tolC (Agglutination protein), Pseudomonas putida

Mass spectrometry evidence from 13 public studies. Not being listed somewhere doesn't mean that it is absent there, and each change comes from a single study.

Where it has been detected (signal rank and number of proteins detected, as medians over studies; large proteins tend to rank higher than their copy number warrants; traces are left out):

  cultured cells: #130 of 2000 (13 studies, middle half 59 to 160)

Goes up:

  fleQ deletion vs parent strain [engineered Pseudomonas putida KT2440 strain 2162 cells]: 4× (n=4)
  isoprenol vs no isoprenol [Pseudomonas putida KT2440 strain HGL0640 cultured in M9 glucose medium]: 1.7× (n=3)
  acetate vs glucose as carbon source [Pseudomonas putida KT2440 wild-type strain cultures]: 2.7× (n=3)
  2 g/L isoprenol vs glucose [Pseudomonas putida KT2440 wild-type cells carrying plasmid pTE518]: 2× (n=2)
  CRISPRi of PP_0812, PP_0815 vs control strain [Pseudomonas putida KT2440 isoprenol-producing CRISPRi strains]: 2.1× (n=3)
  CRISPRi of PP_0813, PP_0814, PP_1769 vs control strain [Pseudomonas putida KT2440 isoprenol-producing CRISPRi strains]: 1.5× (n=3)
  CRISPRi of PP_0813, PP_0815, PP_1317 vs control strain [Pseudomonas putida KT2440 isoprenol-producing CRISPRi strains]: 1.5× (n=3)
  CRISPRi PP_0368+PP_0812+PP_0813+PP_0815 vs control strain [Pseudomonas putida KT2440 CRISPRi strains engineered for isoprenol production]: 1.6× (n=3)
  CRISPRi PP_0751+PP_4192 vs control strain [Pseudomonas putida KT2440 CRISPRi strains engineered for isoprenol production]: 1.9× (n=3)
  CRISPRi PP_0812+PP_0813 vs control strain [Pseudomonas putida KT2440 CRISPRi strains engineered for isoprenol production]: 1.6× (n=3)
  CRISPRi PP_0813+PP_0814+PP_0815 vs control strain [Pseudomonas putida KT2440 CRISPRi strains engineered for isoprenol production]: 1.6× (n=3)
  CRISPRi PP_0814+PP_0815+PP_1506 vs control strain [Pseudomonas putida KT2440 CRISPRi strains engineered for isoprenol production]: 1.9× (n=3)
  30 mM NaF vs no NaF in PP_3125 deletion [Pseudomonas putida KT2440 cells in early exponential growth]: 1.7× (n=3)

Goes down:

  gacA deletion vs parent strain [engineered Pseudomonas putida KT2440 strain 2162 cells]: 5.1× (n=4)
  evolved strain LSM1 vs parental strain JE3692, both in glucose minimal medium [cells of engineered Pseudomonas putida KT2440 strains]: 1.6× (n=4)
  acetate-evolved clone vs parental strain, both grown in 100 mM acetate [genome-reduced Pseudomonas putida KT2440 SEM1.4 cells grown on acetate minimal medium]: 5.9× (n=4)
  gacA E197K and fabB L77P double mutant vs parental strain, both grown in 100 mM acetate [genome-reduced Pseudomonas putida KT2440 SEM1.4 cells grown on acetate minimal medium]: 4.9× (n=4)

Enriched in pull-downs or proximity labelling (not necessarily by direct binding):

  PQQ2 probe vs native PQQ [Pseudomonas putida KT2440 cells labeled in situ and enriched on streptavidin]: 2.9× (n=4)
  PQQ4 probe vs native PQQ [Pseudomonas putida KT2440 cells labeled in situ and enriched on streptavidin]: 2.8× (n=4)